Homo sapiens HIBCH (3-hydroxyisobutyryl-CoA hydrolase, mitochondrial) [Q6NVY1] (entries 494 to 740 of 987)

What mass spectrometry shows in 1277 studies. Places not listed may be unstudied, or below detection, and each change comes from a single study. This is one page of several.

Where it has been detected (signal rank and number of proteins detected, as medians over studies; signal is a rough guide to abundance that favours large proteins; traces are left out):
diffuse intrinsic pontine glioma cells  no. 1300 of 2600 (1 study)
SK-N-SH cells (Homo sapiens with Japanese encephalitis virus)  no. 1400 of 3200 (1 study)
urothelial cells (Homo sapiens with BK polyomavirus)  no. 2200 of 7500 (1 study)
infrarenal aorta  no. 1200 of 2300 (1 study)
placenta  no. 1200 of 2500 (1 study)
urothelial cells  no. 2200 of 7500 (1 study)
neutrophils  no. 1600 of 3900 (2 studies, 920 to 2200)
MDA-MB-231 cells  no. 1800 of 5100 (23 studies, middle half 1500 to 2300)
T-REx-293 cells  no. 2100 of 7100 (2 studies, 1600 to 2600)
PEER cells  no. 1500 of 3400 (1 study)
iPSC-derived microglia  no. 1700 of 4800 (4 studies, 870 to 2300)
A549 cells (Homo sapiens with Simian adenovirus Y25 with Severe acute respiratory syndrome coronavirus 2)  no. 2000 of 6400 (1 study)
BxPC-3 cells  no. 1400 of 3300 (3 studies, 1400 to 1500)
keratinocytes  no. 1600 of 4100 (6 studies, 890 to 2500)
GAMG cells  no. 2100 of 7000 (2 studies, 1500 to 2700)
RERF-LC-KJ cells  no. 1400 of 3300 (1 study)
middle temporal gyrus  no. 1400 of 3200 (1 study)
CFPAC-1 cells  no. 1200 of 2300 (1 study)
monocyte-derived macrophages  no. 1600 of 3900 (10 studies, middle half 1300 to 2000)
Ramos cells  no. 1700 of 4500 (5 studies, 1300 to 2400)
A673 cells  no. 2000 of 5900 (2 studies, 1800 to 2200)
SK-OV-3 cells  no. 1600 of 3900 (3 studies, 1400 to 1600)
intermediate monocytes  no. 1600 of 4100 (1 study)
iPS cells  no. 1600 of 3800 (4 studies, 1100 to 1800)
143B cells  no. 1700 of 4500 (1 study)
platelets  no. 1500 of 3500 (5 studies, 1100 to 2000)
lung airway cells  no. 990 of 1500 (1 study)
1321N1 cells  no. 2700 of 11000 (1 study)
NCI-H292 cells  no. 1200 of 2000 (1 study)
coronary artery endothelial cells  no. 1800 of 4700 (3 studies, 1100 to 2100)
dermal lymphatic endothelial cells  no. 1800 of 4600 (1 study)
OCI-AML5 cells  no. 2000 of 5900 (1 study)
colon submucosa/wall  no. 1400 of 3000 (1 study)
mitral valve  no. 1400 of 3000 (1 study)
luminal progenitor cells  no. 2000 of 5800 (1 study)
bronchial epithelial cells (Homo sapiens with Severe acute respiratory syndrome coronavirus 2)  no. 1900 of 5400 (1 study)
MOLM-13 cells  no. 2300 of 7600 (2 studies, 2000 to 2500)
AC16 cells (Homo sapiens with Severe acute respiratory syndrome coronavirus 2)  no. 1700 of 4400 (1 study)
high-grade glioma  no. 1500 of 3500 (2 studies, 1200 to 1800)
Purkinje cells  no. 1500 of 3400 (1 study)
naive pluripotent stem cells  no. 1700 of 4300 (1 study)
meibomian gland carcinoma cells  no. 1600 of 3800 (1 study)
dermal fibroblasts  no. 2000 of 5700 (7 studies, 1200 to 2800)
HFFF-TERT fibroblasts  no. 2200 of 6900 (2 studies, 2100 to 2300)
C-28/I2 cells  no. 1600 of 3800 (1 study)
epidermis  no. 1400 of 2600 (1 study)
THP-1 cells (Homo sapiens with Semliki Forest virus)  no. 1900 of 4900 (1 study)
SK-N-BE(2)-C cells  no. 1800 of 4700 (1 study)
vertebra  no. 2000 of 5700 (1 study)
HCCLM3 cells  no. 2000 of 5800 (1 study)
prostate cancer cells  no. 2200 of 7100 (3 studies, 890 to 3000)
skeletal muscle myotubes  no. 1600 of 3400 (2 studies, 970 to 2200)
THP-1 macrophages  no. 1900 of 4800 (8 studies, middle half 1600 to 2600)
KG-1a cells  no. 2100 of 6000 (1 study)
NCI-H1975 cells  no. 2000 of 5500 (2 studies, 1700 to 2300)
temporal lobe  no. 1700 of 3800 (1 study)
placenta barrier model  no. 2300 of 7000 (1 study)
NCI-H838 cells  no. 1500 of 3100 (1 study)
THP-1 cells  no. 2100 of 5900 (13 studies, middle half 1800 to 2200)
CHME3 cells  no. 1700 of 3800 (1 study)
HEL cells  no. 2000 of 5500 (1 study)
SQ20B cells  no. 1500 of 3200 (1 study)
A1847 cells  no. 1800 of 4400 (1 study)
HT-1080 cells  no. 2500 of 8200 (3 studies, 2000 to 2700)
NCI-H1568 cells  no. 2300 of 7200 (1 study)
A375 cells  no. 2100 of 5600 (10 studies, middle half 2000 to 2700)
THP-1 macrophages (Homo sapiens with Vaccinia virus)  no. 2300 of 7200 (1 study)
DLD-1 cells  no. 1900 of 4600 (7 studies, 1600 to 2300)
glioma stem cells  no. 2500 of 8500 (2 studies, 1600 to 3400)
alveolar type 2 epithelial cells  no. 1400 of 2600 (1 study)
thymus  no. 1500 of 3100 (1 study)
femoral artery  no. 1700 of 3600 (1 study)
liver sinusoidal endothelial cells  no. 2300 of 6800 (1 study)
CD4+ T cells  no. 2500 of 7700 (2 studies, 1700 to 3200)
monocytes  no. 1600 of 3400 (2 studies, 960 to 2300)
Huh7 xenograft tumor (Homo sapiens with Mus musculus)  no. 1900 of 4400 (1 study)
gingival fibroblasts (Homo sapiens with Human alphaherpesvirus 1)  no. 2000 of 5200 (1 study)
skull  no. 2000 of 5100 (1 study)
lymph node  no. 1300 of 2000 (1 study)
olfactory neuroepithelial cells  no. 1500 of 2900 (1 study)
iPSC-derived midbrain progenitor cells  no. 2300 of 6700 (1 study)
CD3+ T cells  no. 1600 of 3100 (1 study)
oral squamous cell carcinoma  no. 1900 of 4600 (1 study)
ME-1 cells  no. 2200 of 5800 (1 study)
bronchial epithelial cells (Homo sapiens with Severe acute respiratory syndrome-related coronavirus)  no. 2100 of 5400 (1 study)
HFFF-TERT fibroblasts (Homo sapiens with Vaccinia virus)  no. 2400 of 6900 (2 studies, 2300 to 2500)
22Rv1 cells  no. 2100 of 5200 (7 studies, 930 to 2800)
OMM2.5 cells  no. 1700 of 3400 (1 study)
occipital cortex  no. 1800 of 3800 (1 study)
HGEK-16 gingival keratinocytes (Homo sapiens with Aggregatibacter aphrophilus with Aggregatibacter actinomycetemcomitans)  no. 1700 of 3300 (1 study)
H4 neuroglioma cells  no. 1700 of 3500 (1 study)
iPSC-derived cardiomyocyte differentiation culture  no. 1900 of 4400 (1 study)
pancreatic cancer cell lines  no. 1700 of 3500 (1 study)
anus  no. 1500 of 2600 (1 study)
entorhinal cortex  no. 2000 of 4800 (1 study)
Panc-1 cells  no. 2300 of 6200 (6 studies, 990 to 2800)
glioblastoma stem cells  no. 1600 of 2900 (2 studies, 1500 to 1700)
KURAMOCHI cells  no. 2100 of 5100 (1 study)
UT-7 cells  no. 2300 of 5900 (1 study)
HCT-15 cells  no. 2300 of 5900 (2 studies, 1900 to 2700)
cartilage chondrocytes  no. 1700 of 3100 (1 study)
MelJuSo cells  no. 2100 of 5000 (2 studies, 2000 to 2300)
HUVEC-CS cells  no. 2300 of 5900 (1 study)
HGEK-16 gingival keratinocytes (Homo sapiens with Aggregatibacter actinomycetemcomitans)  no. 1700 of 3300 (1 study)
WI-38 cells  no. 1500 of 2500 (1 study)
EA.hy926 cells  no. 2700 of 7900 (2 studies, 2600 to 2800)
SUM159PT cells  no. 2300 of 6000 (4 studies, 2000 to 2700)
CD8+ T cell clones  no. 1600 of 2800 (1 study)
UPMM3 cells  no. 1700 of 3200 (1 study)
SCC61 cells  no. 1800 of 3300 (1 study)
LS174T cells  no. 2100 of 4700 (2 studies, 2000 to 2200)
OCI-AML3 cells  no. 2000 of 4300 (3 studies, 1700 to 2300)
QBI-293 cells  no. 2600 of 7000 (1 study)
SK-MEL-239 cells  no. 2100 of 4700 (1 study)
HSC-6 cells  no. 1800 of 3200 (1 study)
MRC-5 cells  no. 2400 of 5900 (1 study)
OCI-Ly1 cells  no. 2800 of 7900 (1 study)
HFF-1 cells (Homo sapiens with Human betaherpesvirus 5)  no. 2200 of 5100 (1 study)
HPAF-II cells  no. 1600 of 2700 (3 studies, 1200 to 1700)
MRC-5 cells (Homo sapiens with Simian adenovirus Y25 with Severe acute respiratory syndrome coronavirus 2)  no. 2400 of 5900 (1 study)
umbilical vein endothelial cells  no. 2400 of 5900 (3 studies, 2100 to 3400)
blood platelets  no. 1800 of 3200 (3 studies, 1000 to 1900)
regulatory T cells  no. 1700 of 3100 (1 study)
SCaBER cells  no. 2300 of 5400 (1 study)
HGEK-16 gingival keratinocytes (Homo sapiens with Aggregatibacter aphrophilus)  no. 1800 of 3300 (1 study)
HGEK-16 gingival keratinocytes  no. 1700 of 3100 (1 study)
head and neck squamous cell carcinoma tumor  no. 3000 of 9200 (1 study)
LOUCY cells  no. 1900 of 3600 (1 study)
epithelium overlying fibroblastic foci  no. 1600 of 2500 (1 study)
intrahepatic cholangiocarcinoma cell lines  no. 1600 of 2700 (1 study)
UPMM2 cells  no. 1700 of 3000 (1 study)
OE33 cells  no. 2100 of 4600 (2 studies, 1800 to 2400)
SaOS-2 cells  no. 2600 of 7000 (1 study)
hTERT RPE-1 cells  no. 2800 of 7800 (2 studies, 2100 to 3400)
thrombus  no. 1500 of 2300 (1 study)
KCNR cells  no. 2900 of 8700 (1 study)
ventricular zone  no. 1600 of 2600 (1 study)
urine  no. 1500 of 2300 (1 study)
tumor pericytes  no. 2400 of 5600 (1 study)
PL45 cells  no. 1600 of 2500 (1 study)
92-1 cells  no. 1700 of 2900 (1 study)
podocytes  no. 1700 of 2900 (1 study)
PL-21 cells  no. 2400 of 5700 (1 study)
OECM-1 cells  no. 2600 of 6700 (1 study)
bile duct  no. 2200 of 4600 (1 study)
A549 cells (Homo sapiens with Influenza B virus)  no. 2300 of 5300 (1 study)
U251 cells  no. 2400 of 5400 (3 studies, 1400 to 2700)
A549-ACE2 cells (Homo sapiens with Severe acute respiratory syndrome-related coronavirus)  no. 2400 of 5700 (1 study)
MAST109 cells  no. 3000 of 8700 (1 study)
CA1 region of hippocampus  no. 2400 of 5300 (1 study)
DAOY cells  no. 2500 of 5900 (2 studies, 2300 to 2700)
SUP-T1 cells  no. 1800 of 3100 (1 study)
stratum corneum  no. 1900 of 3500 (1 study)
parietal cortex  no. 2000 of 3700 (1 study)
conventional CD4+ T cells  no. 1800 of 3000 (1 study)
nasal mucosa  no. 2100 of 4000 (1 study)
H1975 cells  no. 1800 of 3000 (1 study)
RPTEC/TERT1 cells  no. 2100 of 4000 (1 study)
fibroblasts (Homo sapiens with Murine respirovirus)  no. 2800 of 7300 (1 study)
pleura  no. 2400 of 5500 (1 study)
colorectal adenoma  no. 2400 of 5200 (2 studies, 1500 to 3200)
circulating osteoprogenitor cells  no. 1800 of 2900 (1 study)
RPE1 cells  no. 2400 of 5100 (2 studies, 2300 to 2400)
induced regulatory T cells  no. 1900 of 3500 (1 study)
KMS-34 cells  no. 2300 of 4700 (1 study)
NCH82 cells  no. 1700 of 2600 (1 study)
2102Ep cells  no. 1900 of 3200 (1 study)
cardiac fibroblasts  no. 1900 of 3200 (2 studies, 1500 to 2300)
brain microvascular endothelial cells  no. 2400 of 5100 (4 studies, 2100 to 3400)
skin fibroblasts  no. 2100 of 3900 (8 studies, middle half 1700 to 2300)
MUTZ-3 cells  no. 2200 of 4200 (1 study)
epithelial cells  no. 1800 of 2900 (1 study)
mesangial cells  no. 2800 of 6800 (1 study)
perirhinal cortex  no. 2400 of 4900 (1 study)
SW48 cells  no. 2000 of 3400 (1 study)
intestine  no. 1700 of 2600 (1 study)
lung adenocarcinoma cells  no. 2900 of 7100 (2 studies, 1600 to 4200)
HBEC3-KT cells  no. 2300 of 4600 (1 study)
mammary xenograft tumor (Homo sapiens with Mus musculus)  no. 3100 of 8100 (1 study)
A549 cells (Homo sapiens with Severe acute respiratory syndrome coronavirus 2)  no. 2300 of 4500 (3 studies, 1900 to 2900)
paraganglioma  no. 2000 of 3500 (1 study)
Tig120 fibroblasts  no. 2000 of 3500 (1 study)
SeAx cells  no. 2000 of 3500 (1 study)
T cells  no. 2300 of 4200 (6 studies, 1500 to 3000)
HFF-1 cells  no. 2600 of 5400 (3 studies, 1600 to 2800)
SGBS preadipocytes  no. 1800 of 2600 (1 study)
KGN cells  no. 2200 of 4100 (3 studies, 1600 to 2300)
Panc 10.05 cells  no. 2600 of 5500 (1 study)
LPS141 cells  no. 2800 of 6600 (1 study)
Mast97 cells  no. 3300 of 8700 (1 study)
Mono-Mac-6 cells  no. 2700 of 6000 (1 study)
mature monocyte-derived dendritic cells (Homo sapiens with human herpesvirus 2)  no. 2200 of 3800 (1 study)
neuroblastoma cells  no. 2200 of 3800 (1 study)
blood neutrophils  no. 2200 of 3800 (7 studies, 1700 to 3000)
N/TERT keratinocytes  no. 2400 of 4700 (1 study)
patient-derived glioblastoma cells  no. 2300 of 4100 (1 study)
LM2 cells  no. 3000 of 7400 (1 study)
SK-MEL-2 cells  no. 2900 of 6600 (1 study)
3D bone model  no. 2100 of 3300 (1 study)
MCF7-TR cells  no. 2000 of 3100 (1 study)
sonicate fluid  no. 1900 of 2700 (1 study)
Huh-7 Lunet cells  no. 1900 of 2700 (1 study)
mature monocyte-derived dendritic cells (Homo sapiens with human herpesvirus 1)  no. 2200 of 3800 (1 study)
aortic valve  no. 2200 of 3800 (1 study)
SEM cells  no. 3300 of 8100 (1 study)
dental pulp stem cells  no. 2400 of 4400 (1 study)
SCC-25 cells  no. 2100 of 3300 (1 study)
A431/CCKBR cells  no. 2200 of 3500 (1 study)
DU145 cells  no. 2900 of 6200 (2 studies, 2200 to 3500)
SCC13 cells  no. 2400 of 4400 (1 study)
KARPAS-45 cells  no. 2100 of 3400 (1 study)
tonsil  no. 2600 of 5000 (1 study)
neuroepithelial stem cells  no. 2100 of 3200 (1 study)
frontal lobe  no. 2000 of 3000 (1 study)
imBMEP-A cells  no. 2200 of 3500 (1 study)
HMEC-1 cells  no. 2200 of 3300 (1 study)
MM6 cells  no. 2900 of 5900 (1 study)
epidermis of skin equivalent  no. 2300 of 3700 (1 study)
AGS cells  no. 2700 of 5300 (3 studies, 2300 to 3200)
A375R cells  no. 2800 of 5600 (1 study)
low-density neutrophils  no. 2100 of 3100 (1 study)
CCRF-CEM cells  no. 2300 of 3600 (1 study)
OCI-AML2 cells  no. 3000 of 6100 (1 study)
HSB-2 cells  no. 2200 of 3300 (1 study)
activated CD4+ T cells  no. 2200 of 3400 (1 study)
LX-2 cells  no. 3300 of 7300 (2 studies, 2100 to 4500)
SK-BR-3 cells  no. 2600 of 4400 (2 studies, 2200 to 2900)
SiHa cells (Homo sapiens with Human papillomavirus type 16)  no. 2400 of 3900 (1 study)
mature monocyte-derived dendritic cells  no. 2400 of 3800 (1 study)
MFM223 and MDA-MB-231 cells  no. 3300 of 6900 (1 study)
myoblasts  no. 2300 of 3400 (1 study)
hematopoietic stem cells  no. 2300 of 3500 (1 study)
D283 Med cells  no. 3900 of 9600 (1 study)
EBC-1 cells  no. 3300 of 7100 (1 study)
monocyte-derived mature dendritic cells (Homo sapiens with Human alphaherpesvirus 2)  no. 2500 of 3900 (1 study)
H4 cells  no. 2900 of 5100 (1 study)
BJ-5ta cells  no. 3200 of 6400 (1 study)
UM-UC-3 cells  no. 2600 of 4100 (2 studies, 1900 to 3400)
HPAC cells  no. 3200 of 6100 (1 study)
HFF cells infected with parasites (Toxoplasma gondii with Homo sapiens)  no. 2600 of 4000 (1 study)
OVCAR-8 cells  no. 3300 of 6300 (2 studies, 3000 to 3600)
Burkitt lymphoma tumor  no. 2900 of 4900 (1 study)
intracellular in epithelial cells (Pseudomonas aeruginosa with Homo sapiens)  no. 2800 of 4200 (1 study)
monocyte-derived mature dendritic cells  no. 2600 of 3900 (1 study)
ChiPS4 cells  no. 2700 of 3900 (1 study)
RCC4 cells  no. 3400 of 6300 (1 study)
lung microvascular endothelial cells  no. 3100 of 4600 (1 study)